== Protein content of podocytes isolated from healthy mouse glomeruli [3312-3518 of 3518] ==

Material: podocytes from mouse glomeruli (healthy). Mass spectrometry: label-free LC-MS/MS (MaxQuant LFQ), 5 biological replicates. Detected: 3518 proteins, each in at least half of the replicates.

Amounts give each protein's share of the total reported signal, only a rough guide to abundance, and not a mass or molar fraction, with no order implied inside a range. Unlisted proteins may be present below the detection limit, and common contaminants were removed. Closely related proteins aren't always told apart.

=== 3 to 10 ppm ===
gene	name
Aass	Alpha-aminoadipic semialdehyde synthase, mitochondrial
Acsf3	Malonate--CoA ligase ACSF3, mitochondrial
Adcy9	Adenylate cyclase type 9
Afg1l	AFG1-like ATPase
Agpat5	1-acyl-sn-glycerol-3-phosphate acyltransferase epsilon
Ak4	Adenylate kinase 4, mitochondrial
Akap8l	A-kinase anchor protein 8-like
Alg1	Chitobiosyldiphosphodolichol beta-mannosyltransferase
Amotl2	Angiomotin-like protein 2
Ankmy2	Ankyrin repeat and MYND domain-containing protein 2
Arb2a	Cotranscriptional regulator ARB2A
Arhgap12	Rho GTPase-activating protein 12
Arid2	AT-rich interactive domain-containing protein 2
Arl6	ADP-ribosylation factor-like protein 6
Arsb	Arylsulfatase B
Atp6ap1	V-type proton ATPase subunit S1
Atrn	Attractin
Bax	Apoptosis regulator BAX
Bcar3	Breast cancer anti-estrogen resistance protein 3 homolog
Bcl2l1	Bcl-2-like protein 1
Bms1	BMS1 homolog, ribosome assembly protein (Yeast)
Bola2	BolA-like protein 2
Btd	Biotinidase
C2cd2	C2 domain-containing protein 2
C2cd2l	Phospholipid transfer protein C2CD2L
Cant1	Soluble calcium-activated nucleotidase 1
Card10	Caspase recruitment domain-containing protein 10
Caskin2	Caskin-2
Casz1	Zinc finger protein castor homolog 1
Cbr3	Carbonyl reductase [NADPH] 3
Ccny	Cyclin-Y
Cd200	OX-2 membrane glycoprotein
Cd36	Platelet glycoprotein 4
Cemip2	Cell surface hyaluronidase
Champ1	Chromosome alignment-maintaining phosphoprotein 1
Chmp5	Charged multivesicular body protein 5
Cnot3	CCR4-NOT transcription complex subunit 3
Cnot9	CCR4-NOT transcription complex subunit 9
Cops8	COP9 signalosome complex subunit 8
Copz2	Coatomer subunit zeta-2
Cpped1	Serine/threonine-protein phosphatase CPPED1
Cstf2	Cleavage stimulation factor subunit 2
Ctc1	CST complex subunit CTC1
Cttnbp2nl	CTTNBP2 N-terminal-like protein
Daam1	Disheveled-associated activator of morphogenesis 1
Dap3	Small ribosomal subunit protein mS29
Ddi2	Protein DDI1 homolog 2
Dennd5b	DENN domain-containing protein 5B
Dlgap4	Disks large-associated protein 4
Dnase1l1	Deoxyribonuclease-1-like 1
Dpp8	Dipeptidyl peptidase 8
Dpp9	Dipeptidyl peptidase 9
Ei24	Etoposide-induced protein 2.4
Eif2s3y	Eukaryotic translation initiation factor 2 subunit 3, Y-linked
Eogt	EGF domain-specific O-linked N-acetylglucosamine transferase
Epm2aip1	EPM2A-interacting protein 1
Exosc1	Exosome complex component CSL4
Exosc10	Exosome complex component 10
Exosc3	Exosome complex component RRP40
Exosc4	Exosome complex component RRP41
Exosc8	Exosome complex component RRP43
Exosc9	Exosome complex component RRP45
F2r	Proteinase-activated receptor 1
F3	Tissue factor
Fads1	Acyl-CoA (8-3)-desaturase
Fhip2a	FHF complex subunit HOOK interacting protein 2A
Fto	Alpha-ketoglutarate-dependent dioxygenase FTO
Gfus	GDP-L-fucose synthase
Gga1	ADP-ribosylation factor-binding protein GGA1
Golga1	Golgin subfamily A member 1
Gprc5c	G-protein coupled receptor family C group 5 member C
Gramd4	GRAM domain-containing protein 4
Hint3	Adenosine 5'-monophosphoramidase HINT3
Htatip2	Protein HTATIP2
Htra1	Serine protease HTRA1
Icam1	Intercellular adhesion molecule 1
Inpp5k	Inositol polyphosphate 5-phosphatase K
Ints4	Integrator complex subunit 4
Ints9	Integrator complex subunit 9
Kifbp	KIF-binding protein
Lats2	Serine/threonine-protein kinase LATS2
Lcmt1	Leucine carboxyl methyltransferase 1
Loxl2	Lysyl oxidase homolog 2
Lpcat1	Lysophosphatidylcholine acyltransferase 1
Lsg1	Large subunit GTPase 1 homolog
Lyrm4	LYR motif-containing protein 4
Maip1	m-AAA protease-interacting protein 1, mitochondrial
Man1b1	Endoplasmic reticulum mannosyl-oligosaccharide 1,2-alpha-mannosidase
Map3k4	Mitogen-activated protein kinase kinase kinase 4
Men1	Menin
Mepce	7SK snRNA methylphosphate capping enzyme
Mettl26	Methyltransferase-like 26
Mipep	Mitochondrial intermediate peptidase
Mmp23	Matrix metalloproteinase-23
Mras	Ras-related protein M-Ras
Mrps6	Small ribosomal subunit protein bS6m
Mtmr1	Phosphatidylinositol-3-phosphate phosphatase MTMR1
Mtmr9	Myotubularin-related protein 9
Nedd4l	E3 ubiquitin-protein ligase NEDD4-like
Nelfcd	Negative elongation factor D
Nln	Neurolysin, mitochondrial
Nop16	Nucleolar protein 16
Nop9	Nucleolar protein 9
Nrbp1	Nuclear receptor-binding protein
Nudcd2	NudC domain-containing protein 2
Nup35	Nucleoporin NUP35
Parl	Presenilin-associated rhomboid-like protein, mitochondrial
Parn	Poly(A)-specific ribonuclease PARN
Parp9	Protein mono-ADP-ribosyltransferase PARP9
Pcyox1l	Prenylcysteine oxidase 1-like
Pdcl3	Phosducin-like protein 3
Pdpk1	3-phosphoinositide-dependent protein kinase 1
Peak1	Inactive tyrosine-protein kinase PEAK1
Pip4k2b	Phosphatidylinositol 5-phosphate 4-kinase type-2 beta
Pm20d1	N-fatty-acyl-amino acid synthase/hydrolase PM20D1
Ppcs	Phosphopantothenate--cysteine ligase
Ppp3r1	Calcineurin subunit B type 1
Pqbp1	Polyglutamine-binding protein 1
Prkcd	Protein kinase C delta type
Prr15	Proline-rich protein 15
Prrc2a	Protein PRRC2A
Pter	N-acetyltaurine hydrolase
Rab33b	Ras-related protein Rab-33B
Ralbp1	RalA-binding protein 1
Rbck1	RanBP-type and C3HC4-type zinc finger-containing protein 1
Rbm34	RNA-binding protein 34
Rbpj	Recombining binding protein suppressor of hairless
Rfk	Riboflavin kinase
Rhoc	Rho-related GTP-binding protein RhoC
Ric8a	Chaperone Ric-8A
Rint1	RAD50-interacting protein 1
Rmdn2	Regulator of microtubule dynamics protein 2
Rnf2	E3 ubiquitin-protein ligase RING2
Rnf7	RING-box protein 2
RO60	RNA-binding protein Ro60
Rps19bp1	Active regulator of SIRT1
Rrm1	Ribonucleoside-diphosphate reductase large subunit
Sars2	Serine--tRNA ligase, mitochondrial
Scpep1	Retinoid-inducible serine carboxypeptidase
Sec61a2	Protein transport protein Sec61 subunit alpha isoform 2
Sipa1	Signal-induced proliferation-associated protein 1
Slc25a46	Mitochondrial outer membrane protein SLC25A46
Slc35a4	
Slfn5	Schlafen family member 5
Smndc1	Survival of motor neuron-related-splicing factor 30
Snapin	SNARE-associated protein Snapin
Sntb1	Beta-1-syntrophin
Snx13	Sorting nexin-13
Srbd1	S1 RNA-binding domain-containing protein 1
Stam2	Signal transducing adapter molecule 2
Stx5	Syntaxin-5
Suds3	Sin3 histone deacetylase corepressor complex component SDS3
Swap70	Switch-associated protein 70
Tbc1d23	TBC1 domain family member 23
Tead1	Transcriptional enhancer factor TEF-1
Tek	Angiopoietin-1 receptor
Tfip11	Tuftelin-interacting protein 11
Tgoln1/Tgoln2	Trans-Golgi network integral membrane protein 1
Timm17b	Mitochondrial import inner membrane translocase subunit Tim17-B
Tle1/Tle4	Transducin-like enhancer protein 1
Tmem120a	Transmembrane protein 120A
Tmem87b	Transmembrane protein 87B
Tnfaip2	Tumor necrosis factor alpha-induced protein 2
Tor3a	Torsin-3A
Tpmt	Thiopurine S-methyltransferase
Tradd	Tumor necrosis factor receptor type 1-associated DEATH domain protein
Trim33	E3 ubiquitin-protein ligase TRIM33
Tspan6	Tetraspanin-6
Ubr3	E3 ubiquitin-protein ligase UBR3
Usp3	Ubiquitin carboxyl-terminal hydrolase 3
Usp47	Ubiquitin carboxyl-terminal hydrolase 47
Utp4	U3 small nucleolar RNA-associated protein 4 homolog
Vsig10	V-set and immunoglobulin domain-containing protein 10
Wfs1	Wolframin
Xpo4	Exportin-4
Yipf3	Protein YIPF3
Ylpm1	YLP motif-containing protein 1
Zfp91	E3 ubiquitin-protein ligase ZFP91
Znf800	Zinc finger protein 800

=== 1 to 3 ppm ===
gene	name
Actr8	Actin-related protein 8
Arfrp1	ADP-ribosylation factor-related protein 1
Arl15	ADP-ribosylation factor-like protein 15
Arrb2	Beta-arrestin-2
Cdkn1c	Cyclin-dependent kinase inhibitor 1C
Dtymk	Thymidylate kinase
Fbxo7	F-box only protein 7
Hmg20a	High mobility group protein 20A
Isg20l2	Interferon-stimulated 20 kDa exonuclease-like 2
Kctd12b	Potassium channel tetramerisation domain containing 12b
Mrpl44	Large ribosomal subunit protein mL44
Mrpl49	Large ribosomal subunit protein mL49
Mrpl58	Large ribosomal subunit protein mL62
Nat10	RNA cytidine acetyltransferase
Nf2	Merlin
Ogfr	Opioid growth factor receptor
Ppip5k2	Inositol hexakisphosphate and diphosphoinositol-pentakisphosphate kinase 2
Ppp2r5b	Serine/threonine-protein phosphatase 2A 56 kDa regulatory subunit beta isoform
Rasal2	RAS protein activator like 2
Rrp1b	Ribosomal RNA processing protein 1 homolog B
Samd4b	Protein Smaug homolog 2
Sap30l	Histone deacetylase complex subunit SAP30L
Soat1	Sterol O-acyltransferase 1
Tppp	Tubulin polymerization-promoting protein
Trappc10	Trafficking protein particle complex subunit 10
Trappc2	Trafficking protein particle complex subunit 2
Vps39	Vam6/Vps39-like protein
Znf830	Zinc finger protein 830